# mcm-2 (DNA helicase), Caenorhabditis elegans

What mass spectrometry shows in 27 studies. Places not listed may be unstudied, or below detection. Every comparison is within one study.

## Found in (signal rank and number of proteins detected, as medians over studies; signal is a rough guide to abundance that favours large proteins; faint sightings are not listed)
  embryo — rank 190 of 1900 (1 study)
  whole animal — rank 970 of 4700 (4 studies, 530 to 1700)
  young adult — rank 1200 of 5200 (2 studies, 450 to 1900)
  whole body — rank 1200 of 4900 (6 studies, 210 to 2300)
  whole organism — rank 1200 of 4100 (6 studies, 790 to 1500)
  larva — rank 1300 of 3300 (1 study)
  whole worm — rank 990 of 1400 (1 study)
  dauer larva — rank 1600 of 3100 (1 study)
  gonad — rank 1500 of 2500 (1 study)

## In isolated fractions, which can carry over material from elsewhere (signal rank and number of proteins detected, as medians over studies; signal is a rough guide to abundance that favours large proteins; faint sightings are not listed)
  whole animal, insoluble fraction — rank 790 of 3900 (1 study)
  whole animal, polysomes — rank 700 of 2900 (1 study)

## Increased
  single whole adult Caenorhabditis elegans worms | adult day 10 vs adult day 5 | 1.6-fold (n=10)
  insoluble protein aggregates from Caenorhabditis elegans | day 6 vs day 0, wild type | 2-fold (n=3)
  insoluble fraction of lysate from non-synchronized hsp-17 deletion Caenorhabditis elegans heated at 37 °C | added Sip1 vs no added chaperone | 8.3-fold (n=4)
  whole adult C. elegans worms | day 15 vs day 1 of adulthood, wild type | 1.6-fold (n=4)
  whole 4-day-old adult Caenorhabditis elegans EG1285 unc-47p::GFP GABAergic reporter worms | 200 µg/mL silica nanoparticles vs water mock control | 1.5-fold (n=6)
  1-day-old adult Caenorhabditis elegans sek-1 mutant worms | cisplatin (300 ug/ml, 6 h) vs untreated, in sek-1 mutants | 1.5-fold (n=4)

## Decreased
  whole L1 larvae of Caenorhabditis elegans (wild type N2) | UV-B (60 mJ/cm2, 6 h) vs mock treatment | 1.6-fold (n=5)
  whole L1 larvae of Caenorhabditis elegans lin-52(n771) mutants | UV-B (60 mJ/cm2, 6 h) vs mock treatment | 1.7-fold (n=5)
  polysome fraction of Caenorhabditis elegans | GCN1 mutant vs wild type, young | 1.7-fold (n=3)
  soluble fraction of lysate from non-synchronized hsp-17 deletion Caenorhabditis elegans heated at 37 °C | added Sip1 vs no added chaperone | 2.3-fold (n=4)
  whole adult C. elegans worms | daf-2(e1370) vs wild type, both at day 15 of adulthood | 2.3-fold (n=4)
  whole adult Caenorhabditis elegans worms fed E. coli HT115 | tif-1A RNAi vs control RNAi at adult day 12 | 1.6-fold (n=5)

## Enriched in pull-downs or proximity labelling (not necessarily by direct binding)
  immunoprecipitates from wild-type Caenorhabditis elegans at day 5 of adulthood | anti-Lys48-linked polyubiquitin IP vs anti-FLAG control IP | 6-fold (n=3)
  antiserum co-immunoprecipitations from lysate of mixed-stage Caenorhabditis elegans worms | Sip1 pull-down vs pre-immune serum control, at 20 °C | 2.3-fold (n=3)
  antiserum co-immunoprecipitations from lysate of mixed-stage Caenorhabditis elegans worms | Hsp16.2 pull-down vs pre-immune serum control, at 20 °C | 2.9-fold (n=3)
  antiserum co-immunoprecipitations from lysate of mixed-stage Caenorhabditis elegans worms | Sip1 pull-down vs pre-immune serum control, at 37 °C | 9.2-fold (n=3)
  antiserum co-immunoprecipitations from lysate of mixed-stage Caenorhabditis elegans worms | Hsp16.2 pull-down vs pre-immune serum control, at 37 °C | 9-fold (n=3)
  anti-GFP immunoprecipitates from Caenorhabditis elegans animals | ENDU-2::EGFP pull-down vs control pull-down | 4.8-fold (n=2)

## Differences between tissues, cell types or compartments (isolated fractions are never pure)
  Caenorhabditis elegans | gonad vs intestine, tissue pooled from five worms | 49-fold higher (n=4)